## Plasmodium falciparum PF3D7_1318300 (Uncharacterized protein) [Q8IED3]

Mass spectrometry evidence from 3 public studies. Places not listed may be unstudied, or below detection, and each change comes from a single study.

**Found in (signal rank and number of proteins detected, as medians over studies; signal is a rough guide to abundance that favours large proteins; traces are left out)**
- cultured cells — no. 2100 of 3800 (2 studies, 1800 to 2400)
- asexual blood stage (Plasmodium falciparum with Homo sapiens) — no. 2900 of 5900 (1 study)
- gametocytes — no. 2600 of 4300 (1 study)

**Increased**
- GID1 knockout vs wild type, in Plasmodium falciparum parasites in cultured human red blood cells, whole cell lysate: 1.5× (n=5)
- GID2 knockout vs wild type, in Plasmodium falciparum parasites in cultured human red blood cells, whole cell lysate: 1.6× (n=5)

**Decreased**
- DPL deletion vs wild type, day 9, in Plasmodium falciparum IGP2 gametocytes in cultured human red blood cells: 1.7× (n=4)
- DPL deletion vs wild type, day 12, in Plasmodium falciparum IGP2 gametocytes in cultured human red blood cells: 1.8× (n=4)